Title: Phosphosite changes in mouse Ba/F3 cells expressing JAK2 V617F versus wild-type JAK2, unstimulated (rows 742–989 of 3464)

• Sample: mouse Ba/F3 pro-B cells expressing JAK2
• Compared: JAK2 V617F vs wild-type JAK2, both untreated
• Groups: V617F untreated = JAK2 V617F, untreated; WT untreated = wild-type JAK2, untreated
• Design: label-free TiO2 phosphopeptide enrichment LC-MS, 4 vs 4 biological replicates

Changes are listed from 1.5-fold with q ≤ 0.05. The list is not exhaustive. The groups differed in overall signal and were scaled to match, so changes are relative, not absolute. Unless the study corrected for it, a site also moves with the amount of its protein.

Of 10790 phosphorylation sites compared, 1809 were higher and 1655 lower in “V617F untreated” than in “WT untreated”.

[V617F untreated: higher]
• Foxk2 S190 Forkhead box protein K2 [Q3UCQ1]: 3.9-fold, 3/3 agree
• Sin3a S431 Paired amphipathic helix protein Sin3a [Q60520]: 3.9-fold, 4/4 agree
• Srrm1 S10 Serine/arginine repetitive matrix protein 1 [Q52KI8]: 3.9-fold, 3/3 agree
• Mcl1 T144 Induced myeloid leukemia cell differentiation protein Mcl-1 homolog [P97287]: 3.9-fold, 4/4 agree
• Cers2 S348 Ceramide synthase 2 [Q924Z4]: 3.9-fold, 4/4 agree
• Kif24 S569 Kinesin-like protein KIF24 [Q6NWW5]: 3.9-fold, 3/3 agree
• Mdc1 S157 Mediator of DNA damage checkpoint protein 1 [Q5PSV9]: 3.9-fold, 4/4 agree
• Numa1 S1974 Nuclear mitotic apparatus protein 1 [E9Q7G0]: 3.8-fold, 3/3 agree
• Sos1 S1251 Son of sevenless homolog 1 [Q62245]: 3.8-fold, 4/4 agree
• Pgm2l1 S175 Glucose 1,6-bisphosphate synthase [Q8CAA7]: 3.8-fold, 4/4 agree
• C2cd5 S293 C2 domain-containing protein 5 [Q7TPS5]: 3.8-fold, 4/4 agree
• Tmcc2 S435 Transmembrane and coiled-coil domains protein 2 [Q80W04]: 3.8-fold, 4/4 agree
• Usp10 S223 Ubiquitin carboxyl-terminal hydrolase 10 [P52479]: 3.8-fold, 4/4 agree
• Sun2 S12 SUN domain-containing protein 2 [Q8BJS4]: 3.8-fold, 3/3 agree
• Gsk3a S21 Glycogen synthase kinase-3 alpha [Q2NL51]: 3.8-fold, 3/3 agree
• Ice1 T1579 Little elongation complex subunit 1 [E9Q286]: 3.8-fold, 4/4 agree
• Hnrnpa3 S359 Heterogeneous nuclear ribonucleoprotein A3 [Q8BG05]: 3.7-fold, 4/4 agree
• Vamp5 S49 Vesicle-associated membrane protein 5 [Q9Z2P8]: 3.7-fold, 4/4 agree
• Mapkapk2 S5 MAP kinase-activated protein kinase 2 [P49138]: 3.7-fold, 4/4 agree
• Hax1 S193 HCLS1-associated protein X-1 [O35387]: 3.7-fold, 3/3 agree
• Kdm2a S718 Lysine-specific demethylase 2A [P59997]: 3.7-fold, 4/4 agree
• Riok2 S481 Serine/threonine-protein kinase RIO2 [Q9CQS5]: 3.7-fold, 4/4 agree
• Rab3gap1 S536 Rab3 GTPase-activating protein catalytic subunit [Q80UJ7]: 3.7-fold, 4/4 agree
• Elmo1 S344 Engulfment and cell motility protein 1 [Q8BPU7]: 3.7-fold, 4/4 agree
• Shank3 S375 SH3 and multiple ankyrin repeat domains protein 3 [Q4ACU6]: 3.7-fold, 4/4 agree
• Cracd S867 Capping protein-inhibiting regulator of actin dynamics [Q5PR69]: 3.7-fold, 4/4 agree
• Gga3 S567 ADP-ribosylation factor-binding protein GGA3 [Q8BMI3]: 3.7-fold, 4/4 agree
• Hnrnpa2b1 S344 Heterogeneous nuclear ribonucleoproteins A2/B1 [O88569]: 3.7-fold, 4/4 agree
• Msh6 S256 DNA mismatch repair protein Msh6 [P54276]: 3.7-fold, 4/4 agree
• Maf1 S60 Repressor of RNA polymerase III transcription MAF1 homolog [Q9D0U6]: 3.7-fold, 4/4 agree
• Cdk5rap2 S1363 CDK5 regulatory subunit-associated protein 2 [Q8K389]: 3.6-fold, 2/2 agree
• Trak2 S474 Trafficking protein, kinesin binding 2 [Q6P9N8]: 3.6-fold, 2/2 agree
• Pom121 S159 Nuclear envelope pore membrane protein POM 121 [Q8K3Z9]: 3.6-fold, 4/4 agree
• Utp18 T217 U3 small nucleolar RNA-associated protein 18 homolog [Q5SSI6]: 3.6-fold, 4/4 agree
• Pfkfb2 S496 6-phosphofructo-2-kinase/fructose-2,6-bisphosphatase 2 [P70265]: 3.6-fold, 4/4 agree
• Arhgap28 S63 Rho GTPase-activating protein 28 [Q8BN58]: 3.6-fold, 4/4 agree
• Mki67 S1187 Proliferation marker protein Ki-67 [E9PVX6]: 3.6-fold, 4/4 agree
• Dtnbp1 S343 Dysbindin [Q91WZ8]: 3.6-fold, 2/2 agree
• Crtc2 S490 CREB-regulated transcription coactivator 2 [Q3U182]: 3.6-fold, 2/2 agree
• Crtc2 T502 CREB-regulated transcription coactivator 2 [Q3U182]: 3.6-fold, 2/2 agree
• Ttf1 S439 Transcription termination factor 1 [Q62187]: 3.6-fold, 3/3 agree
• Snrnp27 S63 U4/U6.U5 small nuclear ribonucleoprotein 27 kDa protein [Q8K194]: 3.6-fold, 4/4 agree
• Trmt10c S79 tRNA methyltransferase 10 homolog C [Q3UFY8]: 3.6-fold, 3/3 agree
• Taok3 S343 Serine/threonine-protein kinase TAO3 [Q8BYC6]: 3.6-fold, 4/4 agree
• Mier3 S156 Mesoderm induction early response protein 3 [Q3UHF3]: 3.6-fold, 4/4 agree
• Eif4ebp1 T69 Eukaryotic translation initiation factor 4E-binding protein 1 [Q60876]: 3.5-fold, 4/4 agree
• Smg7 S732 Nonsense-mediated mRNA decay factor SMG7 [Q5RJH6]: 3.5-fold, 4/4 agree
• Mdc1 T444 Mediator of DNA damage checkpoint protein 1 [Q5PSV9]: 3.5-fold, 4/4 agree
• Sp110 S177 Sp110 nuclear body protein [Q8BVK9]: 3.5-fold, 4/4 agree
• Nup98 S673 Nuclear pore complex protein Nup98-Nup96 [Q6PFD9]: 3.5-fold, 4/4 agree
• Sub1 S15 Activated RNA polymerase II transcriptional coactivator p15 [P11031]: 3.5-fold, 4/4 agree
• Stmn1 S16 Stathmin [P54227]: 3.5-fold, 4/4 agree
• Srrm2 S1674 Serine/arginine repetitive matrix protein 2 [Q8BTI8]: 3.5-fold, 4/4 agree
• Rif1 S2178 Telomere-associated protein RIF1 [Q6PR54]: 3.5-fold, 4/4 agree
• Zmym4 S121 Zinc finger MYM-type protein 4 [A2A791]: 3.5-fold, 4/4 agree
• Thoc2 S1219 THO complex subunit 2 [B1AZI6]: 3.4-fold, 3/3 agree
• Sin3a T436 Paired amphipathic helix protein Sin3a [Q60520]: 3.4-fold, 4/4 agree
• H2-D1 S350 H-2 class I histocompatibility antigen, D-K alpha chain [P14426]: 3.4-fold, 4/4 agree
• Hirip3 S152 and/or S153 HIRA-interacting protein 3 [Q8BLH7]: 3.4-fold, 4/4 agree
• Szt2 S1641 KICSTOR complex protein SZT2 [A2A9C3]: 3.4-fold, 4/4 agree
• F2r T405 Proteinase-activated receptor 1 [P30558]: 3.4-fold, 4/4 agree
• Card9 S425 Caspase recruitment domain-containing protein 9 [A2AIV8]: 3.4-fold, 3/3 agree

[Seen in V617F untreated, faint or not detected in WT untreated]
• Mybl2 S282 and/or S283 Myb-related protein B [P48972]: 4/4 replicates
• Prim2 T470 DNA primase large subunit [P33610]: 4/4 replicates
• Kifap3 S60 Kinesin-associated protein 3 [P70188]: 4/4 replicates
• Zmym4 S1065 and/or S1069 Zinc finger MYM-type protein 4 [A2A791]: 4/4 replicates
• Zmym4 S1072 Zinc finger MYM-type protein 4 [A2A791]: 4/4 replicates
• Utp14b T440 U3 small nucleolar RNA-associated protein 14 homolog B [Q6EJB6]: 4/4 replicates
• Ralgapb T363 Ral GTPase-activating protein subunit beta [Q8BQZ4]: 4/4 replicates
• Dennd4a S1080 DENN domain containing 4A [E9Q8V6]: 4/4 replicates
• Dennd4a S1584 DENN domain containing 4A [E9Q8V6]: 4/4 replicates
• Rap1gap2 S590 and/or S594 Rap1 GTPase-activating protein 2 [Q5SVL6]: 4/4 replicates
• Ccar2 S610 Cell cycle and apoptosis regulator protein 2 [Q8VDP4]: 4/4 replicates
• Shmt1 T315 and/or T316 Serine hydroxymethyltransferase [P50431]: 4/4 replicates
• Topors S901 E3 ubiquitin-protein ligase Topors [Q80Z37]: 4/4 replicates
• Baz1b S167 Tyrosine-protein kinase BAZ1B [Q9Z277]: 4/4 replicates
• Fv4 S677 Retrovirus-related Env polyprotein from Fv-4 locus [P11370]: 4/4 replicates
• Rreb1 S1363 and/or S1366 Ras-responsive element-binding protein 1 [Q3UH06]: 4/4 replicates
• Arcn1 S493 Coatomer subunit delta [Q5XJY5]: 4/4 replicates
• Dot1l T792 Histone-lysine N-methyltransferase, H3 lysine-79 specific [F7CVL0]: 4/4 replicates
• Gfi1b S187 Zinc finger protein Gfi-1b [O70237]: 4/4 replicates
• Prr11 S352 Proline-rich protein 11 [Q8BHE0]: 4/4 replicates
• Rbm33 S1051 RNA-binding protein 33 [Q9CXK9]: 4/4 replicates
• Zfp36l2 S280 mRNA decay activator protein ZFP36L2 [P23949]: 4/4 replicates
• Zc3hc1 S369 Zinc finger C3HC-type protein 1 [Q80YV2]: 4/4 replicates
• Dennd4c S720 DENN domain-containing protein 4C [A6H8H2]: 4/4 replicates
• Srrm2 T2553 Serine/arginine repetitive matrix protein 2 [Q8BTI8]: 4/4 replicates
• Nolc1 T212 Nucleolar and coiled-body phosphoprotein 1 [E9Q5C9]: 4/4 replicates
• Srrm1 S469 Serine/arginine repetitive matrix protein 1 [Q52KI8]: 4/4 replicates
• Vim S51 Vimentin [P20152]: 4/4 replicates
• Parg S293 Poly(ADP-ribose) glycohydrolase [O88622]: 4/4 replicates
• Xpc S395 and/or S397 DNA repair protein complementing XP-C cells homolog [P51612]: 4/4 replicates
• Papola S648 and/or S654 Poly(A) polymerase alpha [Q61183]: 4/4 replicates
• Prkd2 S203 Serine/threonine-protein kinase D2 [Q8BZ03]: 4/4 replicates
• Map1b T1784 Microtubule-associated protein 1B [P14873]: 4/4 replicates
• Zc3h13 S1295 Zinc finger CCCH domain-containing protein 13 [E9Q784]: 4/4 replicates
• Net1 S508 Neuroepithelial cell-transforming gene 1 protein [Q9Z206]: 4/4 replicates
• Gsk3b S219 Glycogen synthase kinase-3 beta [Q9WV60]: 4/4 replicates
• Ehmt2 S466 Histone-lysine N-methyltransferase EHMT2 [Q9Z148]: 4/4 replicates
• Ubxn2b S235 UBX domain-containing protein 2B [Q0KL01]: 4/4 replicates
• Bptf S585 Bromodomain PHD finger transcription factor [A2A654]: 4/4 replicates
• Ubap2l S474 Ubiquitin-associated protein 2-like [Q80X50]: 4/4 replicates
• Chm S664 Rab proteins geranylgeranyltransferase component A 1 [Q9QXG2]: 4/4 replicates
• Khsrp S56 Far upstream element-binding protein 2 [Q3U0V1]: 4/4 replicates
• Pbrm1 S648 Protein polybromo-1 [Q8BSQ9]: 4/4 replicates
• Atp13a3 S813 Polyamine-transporting ATPase 13A3 [Q5XF89]: 4/4 replicates
• Parp1 S781 Poly [ADP-ribose] polymerase 1 [P11103]: 4/4 replicates
• Rab8b S182 Ras-related protein Rab-8B [P61028]: 4/4 replicates
• Tcf20 T1699 Transcription factor 20 [Q9EPQ8]: 4/4 replicates
• Shank3 S1640 SH3 and multiple ankyrin repeat domains protein 3 [Q4ACU6]: 4/4 replicates
• Bach1 S196 Transcription regulator protein BACH1 [P97302]: 4/4 replicates
• Nbas S474 Neuroblastoma amplified sequence [E9Q411]: 4/4 replicates
• Ttc7b S159 Tetratricopeptide repeat protein 7B [E9Q6P5]: 4/4 replicates
• Fam117b S176 Protein FAM117B [Q3U3E2]: 4/4 replicates
• Map1b S1778 Microtubule-associated protein 1B [P14873]: 4/4 replicates
• Kdm3b S279 Lysine-specific demethylase 3B [Q6ZPY7]: 4/4 replicates
• Ehmt2 S465 Histone-lysine N-methyltransferase EHMT2 [Q9Z148]: 4/4 replicates
• Srrm2 S179 Serine/arginine repetitive matrix protein 2 [Q8BTI8]: 4/4 replicates
• Mtfr1 S129 Mitochondrial fission regulator 1 [Q99MB2]: 4/4 replicates
• Cstf2 S154 Cleavage stimulation factor subunit 2 [Q8BIQ5]: 4/4 replicates
• Znf318 S599 Zinc finger protein 318 [Q99PP2]: 4/4 replicates
• Map4 S475 Microtubule-associated protein 4 [P27546]: 4/4 replicates
• Cyren S132 Cell cycle regulator of non-homologous end joining [Q8BHZ5]: 4/4 replicates
• Cyren S122 Cell cycle regulator of non-homologous end joining [Q8BHZ5]: 4/4 replicates

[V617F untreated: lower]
• Prrc2a S342 and/or S350 Protein PRRC2A [Q7TSC1]: 3.7-fold, 4/4 agree
• Osbpl8 S68 Oxysterol-binding protein-related protein 8 [B9EJ86]: 3.7-fold, 4/4 agree
• Larp1 S198 La-related protein 1 [Q6ZQ58]: 3.7-fold, 2/2 agree
• Ccnl1 S451 Cyclin-L1 [Q52KE7]: 3.7-fold, 4/4 agree
• Znf507 S186 Zinc finger protein 507 [Q6ZPY5]: 3.7-fold, 3/3 agree
• Atp5f1b S529 ATP synthase F(1) complex catalytic subunit beta, mitochondrial [P56480]: 3.7-fold, 2/2 agree
• Foxk2 S360 Forkhead box protein K2 [Q3UCQ1]: 3.6-fold, 4/4 agree
• Eef2k S444 Eukaryotic elongation factor 2 kinase [O08796]: 3.6-fold, 2/2 agree
• Fnbp4 S472 Formin-binding protein 4 [Q6ZQ03]: 3.6-fold, 4/4 agree
• Zc3h13 S110 Zinc finger CCCH domain-containing protein 13 [E9Q784]: 3.6-fold, 4/4 agree
• Ehbp1 S765 EH domain-binding protein 1 [Q69ZW3]: 3.6-fold, 4/4 agree
• P2ry14 S334 P2Y purinoceptor 14 [Q9ESG6]: 3.6-fold, 3/3 agree
• Hcls1 S112 Hematopoietic lineage cell-specific protein [P49710]: 3.6-fold, 2/2 agree
• Sympk S1276 Symplekin [Q80X82]: 3.6-fold, 3/3 agree
• Supt20h S489 Transcription factor SPT20 homolog [Q7TT00]: 3.6-fold, 3/3 agree
• Bnip3 S60 BCL2/adenovirus E1B 19 kDa protein-interacting protein 3 [O55003]: 3.6-fold, 4/4 agree
• Myo18a S1966 and/or S1970 Unconventional myosin-XVIIIa [Q9JMH9]: 3.5-fold, 4/4 agree
• Gtse1 S726 G2 and S phase-expressed protein 1 [Q8R080]: 3.5-fold, 3/3 agree
• Dido1 S1015 Death-inducer obliterator 1 [Q8C9B9]: 3.5-fold, 2/2 agree
• Mideas T620 Mitotic deacetylase associated SANT domain protein [E9Q2I4]: 3.5-fold, 3/3 agree
• Prpf40b S831 Pre-mRNA-processing factor 40 homolog B [Q80W14]: 3.5-fold, 3/3 agree
• Cap1 S309 Adenylyl cyclase-associated protein 1 [P40124]: 3.5-fold, 4/4 agree
• Zc3h18 S888 Zinc finger CCCH domain-containing protein 18 [Q0P678]: 3.5-fold, 4/4 agree
• Impdh2 S416 Inosine-5'-monophosphate dehydrogenase 2 [P24547]: 3.5-fold, 3/3 agree
• Ccdc88b S656 Coiled-coil domain-containing protein 88B [Q4QRL3]: 3.5-fold, 4/4 agree
• Cebpe S181 CCAAT/enhancer-binding protein epsilon [Q6PZD9]: 3.5-fold, 4/4 agree
• Evi2b S269 and/or S272 Protein EVI2B [Q8VD58]: 3.5-fold, 4/4 agree
• Rbmxl1 S325 RNA binding motif protein, X-linked-like-1 [Q91VM5]: 3.5-fold, 4/4 agree
• Znf687 S275 Zinc finger protein 687 [Q9D2D7]: 3.5-fold, 3/3 agree
• Baz2a S135 Bromodomain adjacent to zinc finger domain protein 2A [Q91YE5]: 3.5-fold, 2/2 agree
• Usp24 S1142 Ubiquitin carboxyl-terminal hydrolase 24 [B1AY13]: 3.5-fold, 4/4 agree
• Fam53b S168 Protein FAM53B [Q8BGR5]: 3.4-fold, 4/4 agree
• Lzts2 S311 Leucine zipper putative tumor suppressor 2 [Q91YU6]: 3.4-fold, 2/2 agree
• Glcci1 S136 Glucocorticoid-induced transcript 1 protein [Q8K3I9]: 3.4-fold, 4/4 agree
• Polr2a S1857 DNA-directed RNA polymerase II subunit RPB1 [P08775]: 3.4-fold, 4/4 agree
• Kat6a S954 Histone acetyltransferase KAT6A [Q8BZ21]: 3.4-fold, 4/4 agree
• Klf16 S103 Krueppel-like factor 16 [P58334]: 3.4-fold, 2/2 agree
• Raly S177 RNA-binding protein Raly [Q64012]: 3.4-fold, 2/2 agree
• Gata2 S73 Endothelial transcription factor GATA-2 [O09100]: 3.4-fold, 3/3 agree
• Samsn1 S65 SAM domain-containing protein SAMSN-1 [P57725]: 3.4-fold, 3/3 agree
• Cd2ap S233 CD2-associated protein [Q9JLQ0]: 3.4-fold, 2/2 agree
• Gnas S352 Guanine nucleotide-binding protein G(s) subunit alpha isoforms short [P63094]: 3.4-fold, 4/4 agree
• Apbb1ip S507 Amyloid beta A4 precursor protein-binding family B member 1-interacting protein [Q8R5A3]: 3.4-fold, 4/4 agree
• Fam117b S51 Protein FAM117B [Q3U3E2]: 3.4-fold, 3/3 agree
• Mark2 T593 Serine/threonine-protein kinase MARK2 [Q05512]: 3.4-fold, 4/4 agree
• Atrx S766 Transcriptional regulator ATRX [Q61687]: 3.4-fold, 3/3 agree
• Prr12 S911 Proline-rich protein 12 [E9PYL2]: 3.4-fold, 4/4 agree
• Srrm2 S1475 Serine/arginine repetitive matrix protein 2 [Q8BTI8]: 3.4-fold, 3/3 agree
• Septin9 S82 Septin-9 [Q80UG5]: 3.4-fold, 4/4 agree
• Sipa1l1 S1181 Signal-induced proliferation-associated 1-like protein 1 [Q8C0T5]: 3.4-fold, 4/4 agree
• Hnrnpa2b1 S236 Heterogeneous nuclear ribonucleoproteins A2/B1 [O88569]: 3.4-fold, 4/4 agree
• Scmh1 S246 Polycomb protein SCMH1 [Q8K214]: 3.3-fold, 3/3 agree
• Map4 S914 Microtubule-associated protein 4 [P27546]: 3.3-fold, 4/4 agree
• Rab44 S391 Ras-related protein Rab-44 [Q8CB87]: 3.3-fold, 4/4 agree
• Kif18b S677 Kinesin-like protein KIF18B [Q6PFD6]: 3.3-fold, 4/4 agree
• Dhx8 S484 ATP-dependent RNA helicase DHX8 [A2A4P0]: 3.3-fold, 2/2 agree
• Rab44 S651 Ras-related protein Rab-44 [Q8CB87]: 3.3-fold, 4/4 agree
• Gramd1a S269 Protein Aster-A [Q8VEF1]: 3.3-fold, 3/3 agree
• Spen S1276 Msx2-interacting protein [Q62504]: 3.3-fold, 3/3 agree
• Arhgap6 S712 Rho GTPase-activating protein 6 [O54834]: 3.3-fold, 4/4 agree
• Srsf10 S249 and/or S251 Serine/arginine-rich splicing factor 10 [Q9R0U0]: 3.3-fold, 4/4 agree
• Srsf10 S253 Serine/arginine-rich splicing factor 10 [Q9R0U0]: 3.3-fold, 4/4 agree

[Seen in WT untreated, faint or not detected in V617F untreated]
• Ppm1g T122 Protein phosphatase 1G [Q61074]: 4/4 replicates
• Ndufv3 S101 NADH dehydrogenase [ubiquinone] flavoprotein 3, mitochondrial [Q8BK30]: 4/4 replicates
• Mideas S148 Mitotic deacetylase associated SANT domain protein [E9Q2I4]: 4/4 replicates
• Tmem63b S113 Mechanosensitive cation channel TMEM63B [Q3TWI9]: 4/4 replicates
• Caprin1 S12 Caprin-1 [Q60865]: 4/4 replicates
• Zfhx3 Y2910 Zinc finger homeobox protein 3 [Q61329]: 4/4 replicates
• Atxn1l T328 Ataxin-1-like [P0C7T6]: 4/4 replicates
• Nrbp1 S14 Nuclear receptor-binding protein [Q99J45]: 4/4 replicates
• Kcnq5 S450 Potassium voltage-gated channel subfamily KQT member 5 [Q9JK45]: 4/4 replicates
• Stx4 S117 Syntaxin-4 [P70452]: 4/4 replicates
• Znf592 S1089 Zinc finger protein 592 [Q8BHZ4]: 4/4 replicates
• Elf4 S156 ETS-related transcription factor Elf-4 [Q9Z2U4]: 4/4 replicates
• Snrk S518 SNF-related serine/threonine-protein kinase [Q8VDU5]: 4/4 replicates
• Agap3 S478 Arf-GAP with GTPase, ANK repeat and PH domain-containing protein 3 [Q8VHH5]: 4/4 replicates
• Ankrd54 S12 Ankyrin repeat domain-containing protein 54 [Q91WK7]: 4/4 replicates
• Jpt1 S70 Jupiter microtubule associated homolog 1 [P97825]: 4/4 replicates
• Tmem154 Y160 Transmembrane protein 154 [Q8C4Q9]: 4/4 replicates
• Dip2b T78 Disco-interacting protein 2 homolog B [Q3UH60]: 4/4 replicates
• Nifk T299 MKI67 FHA domain-interacting nucleolar phosphoprotein [Q91VE6]: 4/4 replicates
• Setd2 S1326 Histone-lysine N-methyltransferase SETD2 [E9Q5F9]: 4/4 replicates
• Bcl2l13 S285 Bcl-2-like protein 13 [P59017]: 4/4 replicates
• Bcl2l13 S289 Bcl-2-like protein 13 [P59017]: 4/4 replicates
• Q8C3W1 S176 Uncharacterized protein C1orf198 homolog: 4/4 replicates
• Eml4 S138 Echinoderm microtubule-associated protein-like 4 [Q3UMY5]: 4/4 replicates
• Zmym2 S837 Zinc finger MYM-type protein 2 [Q9CU65]: 4/4 replicates
• Arnt S77 Aryl hydrocarbon receptor nuclear translocator [P53762]: 4/4 replicates
• Alms1 S2645 Centrosome-associated protein ALMS1 [Q8K4E0]: 4/4 replicates
• Znf48 S12 Zinc finger protein 48 [Q3US17]: 4/4 replicates
• Sh2b3 S13 and/or S17 SH2B adapter protein 3 [O09039]: 4/4 replicates
• Pole3 S115 DNA polymerase epsilon subunit 3 [Q9JKP7]: 4/4 replicates
• Brwd1 S1889 and/or S1890 Bromodomain and WD repeat-containing protein 1 [Q921C3]: 4/4 replicates
• Zc3h3 S380 Zinc finger CCCH domain-containing protein 3 [Q8CHP0]: 4/4 replicates
• Atad2b S1341 ATPase family, AAA domain containing 2B [E9Q166]: 4/4 replicates
• Eef2k S476 Eukaryotic elongation factor 2 kinase [O08796]: 4/4 replicates
• Wdr13 S79 and/or S81 WD repeat-containing protein 13 [Q91V09]: 4/4 replicates
• Sh2d3c S465 SH2 domain-containing protein 3C [Q9QZS8]: 4/4 replicates
• Ssrp1 S667 FACT complex subunit SSRP1 [Q08943]: 4/4 replicates
• Rarg S451 Retinoic acid receptor gamma [P18911]: 4/4 replicates
• Setd2 S2053 and/or S2055 Histone-lysine N-methyltransferase SETD2 [E9Q5F9]: 4/4 replicates
• Bckdha S344 2-oxoisovalerate dehydrogenase subunit alpha, mitochondrial [P50136]: 4/4 replicates
• Mlx S45 and/or S48 Max-like protein X [O08609]: 4/4 replicates
• Atn1 S112 Atrophin-1 [O35126]: 4/4 replicates
• Cep164 S270 and/or S273 and/or T280 Centrosomal protein of 164 kDa [Q5DU05]: 4/4 replicates
• Tmub2 S113 Transmembrane and ubiquitin-like domain-containing protein 2 [Q3V209]: 4/4 replicates
• Rab44 S580 and/or S583 Ras-related protein Rab-44 [Q8CB87]: 4/4 replicates
• Scap S1050 Sterol regulatory element-binding protein cleavage-activating protein [Q6GQT6]: 4/4 replicates
• Bltp1 S3619 Bridge-like lipid transfer protein family member 1 [A2AAE1]: 4/4 replicates
• Dennd4a S734 DENN domain containing 4A [E9Q8V6]: 4/4 replicates
• Klc3 S501 Kinesin light chain 3 [Q91W40]: 4/4 replicates
• Gapvd1 T747 GTPase-activating protein and VPS9 domain-containing protein 1 [Q6PAR5]: 4/4 replicates
• Dvl2 S4 Segment polarity protein dishevelled homolog DVL-2 [Q60838]: 4/4 replicates
• Kansl2 T131 KAT8 regulatory NSL complex subunit 2 [Q8BQR4]: 4/4 replicates
• Ciapin1 S183 Anamorsin [Q8WTY4]: 4/4 replicates
• Q8K2W9 S512 Uncharacterized protein C14orf93 homolog: 4/4 replicates
• Prr12 T1295 and/or S1299 Proline-rich protein 12 [E9PYL2]: 4/4 replicates
• Plekho2 T296 Pleckstrin homology domain-containing family O member 2 [Q8K124]: 4/4 replicates
• Ddx19b S85 ATP-dependent RNA helicase DDX19A [Q8R3C7]: 4/4 replicates
• Zmynd8 S453 Zinc finger, MYND-type containing 8 [Q3UH28]: 4/4 replicates
• Ercc5 S404 DNA excision repair protein ERCC-5 [P35689]: 4/4 replicates
• Calm1 S82 Calmodulin [P62204]: 4/4 replicates
• Hnrnpm S574 Heterogeneous nuclear ribonucleoprotein M [Q9D0E1]: 4/4 replicates
• Rab44 T404 Ras-related protein Rab-44 [Q8CB87]: 4/4 replicates